Title: Hydroxynonanoylcarnitine

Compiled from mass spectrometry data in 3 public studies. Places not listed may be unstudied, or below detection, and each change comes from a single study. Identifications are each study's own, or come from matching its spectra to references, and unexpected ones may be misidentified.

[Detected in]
- spleen (Mus musculus) | 1 study
- lung (Mus musculus) | 1 study
- skeletal muscle (tibialis anterior) (Mus musculus) | 1 study
- skeletal muscle (upper arm) (Mus musculus) | 1 study
- peripheral blood mononuclear cells (Mus musculus) | 1 study
- spleen macrophages (Mus musculus) | 1 study
- liver macrophages (Mus musculus) | 1 study

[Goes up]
- spleen of mice | 11 Gy irradiation vs not irradiated, both iron-infused | 2x (n=5)